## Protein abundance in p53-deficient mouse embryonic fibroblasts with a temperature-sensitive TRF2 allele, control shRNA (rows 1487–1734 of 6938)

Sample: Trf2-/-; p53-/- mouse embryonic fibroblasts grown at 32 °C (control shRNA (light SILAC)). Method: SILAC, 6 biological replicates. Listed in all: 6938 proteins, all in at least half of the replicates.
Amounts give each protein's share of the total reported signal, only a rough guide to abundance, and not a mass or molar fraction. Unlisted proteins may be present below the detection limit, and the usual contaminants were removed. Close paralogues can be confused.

rank	gene	accession	name	share (ppm)	found in
1487	Tpx2	A2APB8	Targeting protein for Xklp2	75	6/6
1488	Arfgap2	Q99K28	ADP-ribosylation factor GTPase-activating protein 2	75	6/6
1489	Bms1	Q6PGF5	BMS1 homolog, ribosome assembly protein (Yeast)	75	6/6
1490	Hmgcs1	Q8JZK9	Hydroxymethylglutaryl-CoA synthase, cytoplasmic	75	6/6
1491	Ythdf2	Q91YT7	YTH domain-containing family protein 2	74	6/6
1492	Lrrc40	Q9CRC8	Leucine-rich repeat-containing protein 40	74	6/6
1493	Ankfy1	Q810B6	Rabankyrin-5	74	6/6
1494	Lnpep	Q8C129	Leucyl-cystinyl aminopeptidase	74	6/6
1495	Flot2	Q60634	Flotillin-2	74	6/6
1496	Cpt1a	P97742	Carnitine O-palmitoyltransferase 1, liver isoform	74	6/6
1497	Hypk	Q9CR41	Huntingtin-interacting protein K	74	6/6
1498	Parn	Q8VDG3	Poly(A)-specific ribonuclease PARN	74	6/6
1499	Plrg1	Q922V4	Pleiotropic regulator 1	74	6/6
1500	Terf2	O35144	Telomeric repeat-binding factor 2	74	6/6
1501	Nup153	E9Q3G8	Nuclear pore complex protein Nup153	74	6/6
1502	Gbf1	Q6DFZ1	Golgi-specific brefeldin A-resistance guanine nucleotide exchange factor 1	74	6/6
1503	Rbm17	Q8JZX4	Splicing factor 45	74	6/6
1504	Ago2	Q8CJG0	Protein argonaute-2	74	6/6
1505	Naa10	Q9QY36	N-alpha-acetyltransferase 10	74	6/6
1506	Prpf31	Q8CCF0	U4/U6 small nuclear ribonucleoprotein Prp31	74	6/6
1507	Srsf9	Q9D0B0	Serine/arginine-rich splicing factor 9	73	6/6
1508	Nherf1	P70441	Na(+)/H(+) exchange regulatory cofactor NHE-RF1	73	6/6
1509	Sod2	P09671	Superoxide dismutase [Mn], mitochondrial	73	6/6
1510	Crocc	Q8CJ40	Rootletin	73	6/6
1511	Fkbp8	O35465	Peptidyl-prolyl cis-trans isomerase FKBP8	73	6/6
1512	Rfc4	Q99J62	Replication factor C subunit 4	73	6/6
1513	Atp5me	Q06185	ATP synthase F(0) complex subunit e, mitochondrial	73	6/6
1514	Pttg1ip	Q8R143	Pituitary tumor-transforming gene 1 protein-interacting protein	73	6/6
1515	Eif2b3	B1AUN2	Translation initiation factor eIF2B subunit gamma	73	6/6
1516	Crtap	Q9CYD3	Cartilage-associated protein	73	6/6
1517	Snx6	Q6P8X1	Sorting nexin-6	72	6/6
1518	Wdr3	Q8BHB4	WD repeat-containing protein 3	72	6/6
1519	Ankrd17	Q99NH0	Ankyrin repeat domain-containing protein 17	72	6/6
1520	Anapc1	P53995	Anaphase-promoting complex subunit 1	72	6/6
1521	Raver1	Q9CW46	Ribonucleoprotein PTB-binding 1	72	6/6
1522	Ctbp1	O88712	C-terminal-binding protein 1	72	6/6
1523	Tmed2	Q9R0Q3	Transmembrane emp24 domain-containing protein 2	72	6/6
1524	Sf3b5	Q923D4	Splicing factor 3B subunit 5	72	6/6
1525	Prpf3	Q922U1	U4/U6 small nuclear ribonucleoprotein Prp3	72	6/6
1526	Bop1	P97452	Ribosome biogenesis protein BOP1	71	6/6
1527	Pycr3	Q9DCC4	Pyrroline-5-carboxylate reductase 3	71	6/6
1528	Pdlim7	Q3TJD7	PDZ and LIM domain protein 7	71	6/6
1529	Cfdp1	O88271	Craniofacial development protein 1	71	6/6
1530	Snrpc	Q62241	U1 small nuclear ribonucleoprotein C	71	6/6
1531	Nsdhl	Q9R1J0	Sterol-4-alpha-carboxylate 3-dehydrogenase, decarboxylating	71	6/6
1532	Ddah2	Q99LD8	Putative hydrolase DDAH2	71	6/6
1533	Crk	Q64010	Adapter molecule crk	71	6/6
1534	Xpo7	Q9EPK7	Exportin-7	71	6/6
1535	Usp10	P52479	Ubiquitin carboxyl-terminal hydrolase 10	71	6/6
1536	Washc2	Q6PGL7	WASH complex subunit 2	71	6/6
1537	Acsl4	Q9QUJ7	Long-chain-fatty-acid--CoA ligase 4	70	6/6
1538	Abhd14b	Q8VCR7	Putative protein-lysine deacylase ABHD14B	70	6/6
1539	Irf2bp2	E9Q1P8	Interferon regulatory factor 2-binding protein 2	70	6/6
1540	Cox6b1	P56391	Cytochrome c oxidase subunit 6B1	70	6/6
1541	Rab9a	Q9R0M6	Ras-related protein Rab-9A	70	6/6
1542	Pspc1	Q8R326	Paraspeckle component 1	70	6/6
1543	Uqcrfs1	Q9CR68	Cytochrome b-c1 complex subunit Rieske, mitochondrial	70	6/6
1544	Gtpbp1	O08582	GTP-binding protein 1	70	6/6
1545	Adnp	Q9Z103	Activity-dependent neuroprotector homeobox protein	70	6/6
1546	Hddc2	Q3SXD3	5'-deoxynucleotidase HDDC2	70	6/6
1547	Itpa	Q9D892	Inosine triphosphate pyrophosphatase	70	6/6
1548	Ppp2r1b	Q7TNP2	Serine/threonine-protein phosphatase 2A 65 kDa regulatory subunit A beta isoform	70	6/6
1549	Sfxn1	Q99JR1	Sideroflexin-1	70	6/6
1550	Ttn	A2ASS6	Titin	70	6/6
1551	Cdk4	P30285	Cyclin-dependent kinase 4	70	6/6
1552	Dync1li2	Q6PDL0	Cytoplasmic dynein 1 light intermediate chain 2	69	6/6
1553	Sympk	Q80X82	Symplekin	69	6/6
1554	Tmed9	Q99KF1	Transmembrane emp24 domain-containing protein 9	69	6/6
1555	Crybg1	E9PVP1	Crystallin beta-gamma domain containing 1	69	6/6
1556	Phf5a	P83870	PHD finger-like domain-containing protein 5A	69	6/6
1557	Eno3	P21550	Beta-enolase	69	6/6
1558	Spcs3	Q6ZWQ7	Signal peptidase complex subunit 3	69	6/6
1559	Uqcrb	Q9D855	Cytochrome b-c1 complex subunit 7	69	6/6
1560	Srsf11	E9Q6E5	Serine and arginine-rich splicing factor 11	69	6/6
1561	Mcts1	Q9DB27	Malignant T-cell-amplified sequence 1	69	6/6
1562	Gstm2	P15626	Glutathione S-transferase Mu 2	69	6/6
1563	Utp14a	Q640M1	U3 small nucleolar RNA-associated protein 14 homolog A	69	6/6
1564	M6pr	P24668	Cation-dependent mannose-6-phosphate receptor	68	6/6
1565	Cacnb2	Q8CC27	Voltage-dependent L-type calcium channel subunit beta-2	68	3/6
1566	Ddx47	Q9CWX9	Probable ATP-dependent RNA helicase DDX47	68	6/6
1567	Qki	Q9QYS9	KH domain-containing RNA-binding protein QKI	68	6/6
1568	Diaph1	O08808	Protein diaphanous homolog 1	68	6/6
1569	Sh3glb1	Q9JK48	Endophilin-B1	68	6/6
1570	Sub1	P11031	Activated RNA polymerase II transcriptional coactivator p15	68	6/6
1571	Ube2o	Q6ZPJ3	(E3-independent) E2 ubiquitin-conjugating enzyme UBE2O	68	6/6
1572	Snrpf	P62307	Small nuclear ribonucleoprotein F	68	6/6
1573	Grwd1	Q810D6	Glutamate-rich WD repeat-containing protein 1	68	6/6
1574	Psmb2	Q9R1P3	Proteasome subunit beta type-2	68	6/6
1575	Bgn	P28653	Biglycan	67	6/6
1576	Pakap	O54931	PALM2-AKAP2 fusion protein	67	6/6
1577	Wdr75	Q3U821	WD repeat-containing protein 75	67	6/6
1578	Rabgap1	A2AWA9	Rab GTPase-activating protein 1	67	6/6
1579	Ascc3	E9PZJ8	Activating signal cointegrator 1 complex subunit 3	67	6/6
1580	Gtf2f2	Q8R0A0	General transcription factor IIF subunit 2	67	6/6
1581	Nudcd2	Q9CQ48	NudC domain-containing protein 2	67	6/6
1582	Atp6v0d1	P51863	V-type proton ATPase subunit d 1	67	6/6
1583	Rfc2	Q9WUK4	Replication factor C subunit 2	67	6/6
1584	Dad1	P61804	Dolichyl-diphosphooligosaccharide--protein glycosyltransferase subunit DAD1	67	6/6
1585	Asl	Q91YI0	Argininosuccinate lyase	67	6/6
1586	Bysl	O54825	Bystin	67	6/6
1587	Gatd3	Q9D172	Glutamine amidotransferase-like class 1 domain-containing protein 3, mitochondrial	67	6/6
1588	Noc2l	Q9WV70	Nucleolar complex protein 2 homolog	67	6/6
1589	Tia1	P52912	Cytotoxic granule associated RNA binding protein TIA1	66	6/6
1590	Pbdc1	Q9D0B6	Protein PBDC1	66	6/6
1591	Ubr5	Q80TP3	E3 ubiquitin-protein ligase UBR5	66	6/6
1592	Nip7	Q9CXK8	60S ribosome subunit biogenesis protein NIP7 homolog	66	6/6
1593	Purb	O35295	Transcriptional regulator protein Pur-beta	66	6/6
1594	Cisd1	Q91WS0	CDGSH iron-sulfur domain-containing protein 1	66	6/6
1595	Prkaa1	Q5EG47	5'-AMP-activated protein kinase catalytic subunit alpha-1	66	6/6
1596	Clpx	Q9JHS4	ATP-dependent clpX-like chaperone, mitochondrial	66	6/6
1597	Atp6v1g1	Q9CR51	V-type proton ATPase subunit G 1	66	6/6
1598	Crkl	P47941	Crk-like protein	66	6/6
1599	Lman2	Q9DBH5	Vesicular integral-membrane protein VIP36	66	6/6
1600	Pex14	Q9R0A0	Peroxisomal membrane protein PEX14	66	6/6
1601	Dhx36	Q8VHK9	ATP-dependent DNA/RNA helicase DHX36	66	6/6
1602	Naxd	Q9CZ42	ATP-dependent (S)-NAD(P)H-hydrate dehydratase	66	6/6
1603	Lsm4	Q9QXA5	U6 snRNA-associated Sm-like protein LSm4	66	6/6
1604	Ppp4r2	Q0VGB7	Serine/threonine-protein phosphatase 4 regulatory subunit 2	66	6/6
1605	Snx4	Q91YJ2	Sorting nexin-4	66	6/6
1606	Lrpap1	P55302	Alpha-2-macroglobulin receptor-associated protein	66	6/6
1607	Memo1	Q91VH6	Protein MEMO1	66	6/6
1608	Msto1	Q2YDW2	Protein misato homolog 1	65	6/6
1609	Trip13	Q3UA06	Pachytene checkpoint protein 2 homolog	65	6/6
1610	Cebpz	P53569	CCAAT/enhancer-binding protein zeta	65	6/6
1611	Alg2	Q9DBE8	Alpha-1,3/1,6-mannosyltransferase ALG2	65	6/6
1612	Tor1aip1	Q921T2	Torsin-1A-interacting protein 1	65	6/6
1613	Cdc23	Q8BGZ4	Cell division cycle protein 23 homolog	65	6/6
1614	Acsl1	P41216	Long-chain-fatty-acid--CoA ligase 1	65	6/6
1615	Cops7a	Q9CZ04	COP9 signalosome complex subunit 7a	65	6/6
1616	Sephs1	Q8BH69	Selenide, water dikinase 1	65	6/6
1617	Sh3pxd2b	A2AAY5	SH3 and PX domain-containing protein 2B	65	6/6
1618	Asap1	Q9QWY8	Arf-GAP with SH3 domain, ANK repeat and PH domain-containing protein 1	65	6/6
1619	Nudcd1	Q6PIP5	NudC domain-containing protein 1	65	6/6
1620	Ncaph	Q8C156	Condensin complex subunit 2	65	6/6
1621	Znrd2	P56873	Protein ZNRD2	64	6/6
1622	Larp7	Q05CL8	La-related protein 7	64	6/6
1623	Thoc1	Q8R3N6	THO complex subunit 1	64	6/6
1624	Akr7a2	Q8CG76	Aflatoxin B1 aldehyde reductase member 2	64	6/6
1625	Tmem43	Q9DBS1	Transmembrane protein 43	64	6/6
1626	Map2k4	P47809	Dual specificity mitogen-activated protein kinase kinase 4	64	6/6
1627	Vps4b	P46467	Vacuolar protein sorting-associated protein 4B	64	6/6
1628	Cavin2	Q63918	Caveolae-associated protein 2	64	6/6
1629	Fhl3	Q9R059	Four and a half LIM domains protein 3	64	6/6
1630	Fxr2	Q9WVR4	RNA-binding protein FXR2	64	6/6
1631	Maged2	Q9ER67	Melanoma-associated antigen D1	64	6/6
1632	Ak3	Q9WTP7	GTP:AMP phosphotransferase AK3, mitochondrial	64	6/6
1633	Cox5b	P19536	Cytochrome c oxidase subunit 5B, mitochondrial	63	6/6
1634	Mtarc2	Q922Q1	Mitochondrial amidoxime reducing component 2	63	6/6
1635	Cirbp	P60824	Cold-inducible RNA-binding protein	63	6/6
1636	Hccs	P53702	Holocytochrome c-type synthase	63	6/6
1637	Cstf2t	Q8C7E9	Cleavage stimulation factor subunit 2 tau variant	63	6/6
1638	Grhpr	Q91Z53	Glyoxylate reductase/hydroxypyruvate reductase	63	6/6
1639	Epb41l1	Q9Z2H5	Band 4.1-like protein 1	63	6/6
1640	Kpna4	O35343	Importin subunit alpha-3	63	6/6
1641	Dnajb1	Q9QYJ3	DnaJ homolog subfamily B member 1	63	6/6
1642	Mov10	P23249	Putative helicase MOV-10	63	6/6
1643	Rpap3	Q9D706	RNA polymerase II-associated protein 3	63	6/6
1644	Ech1	O35459	Delta(3,5)-Delta(2,4)-dienoyl-CoA isomerase, mitochondrial	63	6/6
1645	Washc4	Q3UMB9	WASH complex subunit 4	63	6/6
1646	Cpsf1	Q9EPU4	Cleavage and polyadenylation specificity factor subunit 1	62	6/6
1647	Ppic	P30412	Peptidyl-prolyl cis-trans isomerase C	62	6/6
1648	Larp4	Q8BWW4	La-related protein 4	62	6/6
1649	Xrcc5	P27641	X-ray repair cross-complementing protein 5	62	6/6
1650	Isyna1	Q9JHU9	Inositol-3-phosphate synthase 1	62	6/6
1651	Tsfm	Q9CZR8	Elongation factor Ts, mitochondrial	62	6/6
1652	Ikbip	Q9DBZ1	Inhibitor of nuclear factor kappa-B kinase-interacting protein	62	6/6
1653	Cdc16	Q8R349	Cell division cycle protein 16 homolog	62	6/6
1654	Dhx38	Q80X98	Pre-mRNA-splicing factor ATP-dependent RNA helicase PRP16	62	6/6
1655	Nufip2	Q5F2E7	FMR1-interacting protein NUFIP2	62	6/6
1656	Myo9b	E9PZW8	Myosin IXb	62	6/6
1657	Ccar2	Q8VDP4	Cell cycle and apoptosis regulator protein 2	62	6/6
1658	Arl8b	Q9CQW2	ADP-ribosylation factor-like protein 8B	62	6/6
1659	Ptgr3	Q8BGC4	Prostaglandin reductase-3	62	6/6
1660	Erc1	Q99MI1	ELKS/Rab6-interacting/CAST family member 1	62	6/6
1661	Gak	Q99KY4	Cyclin-G-associated kinase	62	6/6
1662	Gclm	O09172	Glutamate--cysteine ligase regulatory subunit	62	6/6
1663	Itga6	Q61739	Integrin alpha-6	62	6/6
1664	Nt5dc2	A0A2I3BR81	5'-nucleotidase domain containing 2	61	6/6
1665	Ppfibp1	Q8C8U0	Liprin-beta-1	61	6/6
1666	Trim25	Q61510	E3 ubiquitin/ISG15 ligase TRIM25	61	6/6
1667	Utp6	Q8VCY6	U3 small nucleolar RNA-associated protein 6 homolog	61	6/6
1668	Colec12	Q8K4Q8	Collectin-12	61	6/6
1669	Mtx2	O88441	Metaxin-2	61	6/6
1670	Cltb	Q6IRU5	Clathrin light chain B	61	6/6
1671	Nampt	Q99KQ4	Nicotinamide phosphoribosyltransferase	61	6/6
1672	Xrcc6	P23475	X-ray repair cross-complementing protein 6	61	6/6
1673	Ahctf1	Q8CJF7	Protein ELYS	61	6/6
1674	Spcs2	Q9CYN2	Signal peptidase complex subunit 2	61	6/6
1675	Lsm6	P62313	U6 snRNA-associated Sm-like protein LSm6	61	6/6
1676	Ociad1	Q9CRD0	OCIA domain-containing protein 1	61	6/6
1677	Mob1a	Q921Y0	MOB kinase activator 1A	60	6/6
1678	Surf4	Q64310	Surfeit locus protein 4	60	6/6
1679	Slc7a5	Q9Z127	Large neutral amino acids transporter small subunit 1	60	6/6
1680	Unc45a	Q99KD5	Protein unc-45 homolog A	60	6/6
1681	Npc2	Q9Z0J0	NPC intracellular cholesterol transporter 2	60	6/6
1682	Fech	P22315	Ferrochelatase, mitochondrial	60	6/6
1683	Mon2	Q80TL7	Protein MON2 homolog	60	6/6
1684	Supt6h	Q62383	Transcription elongation factor SPT6	60	6/6
1685	Cox7a2	P48771	Cytochrome c oxidase subunit 7A2, mitochondrial	60	6/6
1686	Cfl2	P45591	Cofilin-2	60	6/6
1687	Kif4	P33174	Chromosome-associated kinesin KIF4	60	6/6
1688	Cd9	P40240	CD9 antigen	60	6/6
1689	Add1	Q9QYC0	Alpha-adducin	60	6/6
1690	Xrn1	P97789	5'-3' exoribonuclease 1	59	6/6
1691	Cab39	Q06138	Calcium-binding protein 39	59	6/6
1692	Ptcd3	Q14C51	Small ribosomal subunit protein mS39	59	6/6
1693	Klc1	O88447	Kinesin light chain 1	59	6/6
1694	Atxn2	O70305	Ataxin-2	59	6/6
1695	Cherp	Q8CGZ0	Calcium homeostasis endoplasmic reticulum protein	59	6/6
1696	Cyp51a1	Q8K0C4	Lanosterol 14-alpha demethylase	59	6/6
1697	Nvl	Q9DBY8	Nuclear valosin-containing protein-like	59	6/6
1698	Apeh	Q8R146	Acylamino-acid-releasing enzyme	59	6/6
1699	Fkbp11	Q9D1M7	Peptidyl-prolyl cis-trans isomerase FKBP11	59	6/6
1700	Snrpg	P62309	Small nuclear ribonucleoprotein G	59	6/6
1701	Cth	Q8VCN5	Cystathionine gamma-lyase	59	6/6
1702	Slc25a1	Q8JZU2	Tricarboxylate transport protein, mitochondrial	59	6/6
1703	Lsm3	P62311	U6 snRNA-associated Sm-like protein LSm3	59	6/6
1704	Ehd4	Q9EQP2	EH domain-containing protein 4	59	6/6
1705	Mrps22	Q9CXW2	Small ribosomal subunit protein mS22	59	6/6
1706	Celf1	P28659	CUGBP Elav-like family member 1	59	6/6
1707	Bud31	Q6PGH1	Protein BUD31 homolog	59	6/6
1708	Nol6	Q8R5K4	Nucleolar protein 6	59	6/6
1709	Ndrg1	Q62433	Protein NDRG1	58	6/6
1710	Ppa2	Q91VM9	Inorganic pyrophosphatase 2, mitochondrial	58	6/6
1711	Ccdc6	D3YZP9	Coiled-coil domain-containing protein 6	58	6/6
1712	Pym1	Q8CHP5	Partner of Y14 and mago	58	6/6
1713	Stx7	O70439	Syntaxin-7	58	6/6
1714	Tiprl	Q8BH58	TIP41-like protein	58	6/6
1715	Oga	Q9EQQ9	Protein O-GlcNAcase	58	6/6
1716	RO60	O08848	RNA-binding protein Ro60	58	6/6
1717	Tmem33	Q9CR67	Transmembrane protein 33	58	6/6
1718	Zc3h15	Q3TIV5	Zinc finger CCCH domain-containing protein 15	58	6/6
1719	Rad50	P70388	DNA repair protein RAD50	58	6/6
1720	Pwp2	Q8BU03	Periodic tryptophan protein 2 homolog	58	6/6
1721	Nup54	Q8BTS4	Nuclear pore complex protein Nup54	58	6/6
1722	Nisch	Q80TM9	Nischarin	58	6/6
1723	Myl12b	Q3THE2	Myosin regulatory light chain 12B	58	6/6
1724	Dhx30	Q99PU8	ATP-dependent RNA helicase DHX30	58	6/6
1725	Dnajc3	Q91YW3	DnaJ homolog subfamily C member 3	58	6/6
1726	Lamtor1	Q9CQ22	Ragulator complex protein LAMTOR1	58	6/6
1727	Arfgef2	A2A5R2	Brefeldin A-inhibited guanine nucleotide-exchange protein 2	58	6/6
1728	Cdc40	Q9DC48	Pre-mRNA-processing factor 17	57	6/6
1729	Utp4	Q8R2N2	U3 small nucleolar RNA-associated protein 4 homolog	57	6/6
1730	Rfc5	Q9D0F6	Replication factor C subunit 5	57	6/6
1731	Hmox1	P14901	Heme oxygenase 1	57	6/6
1732	Mia3	Q8BI84	Transport and Golgi organization protein 1 homolog	57	6/6
1733	Eif2b1	Q99LC8	Translation initiation factor eIF2B subunit alpha	57	6/6
1734	Akap8	Q9DBR0	A-kinase anchor protein 8	57	6/6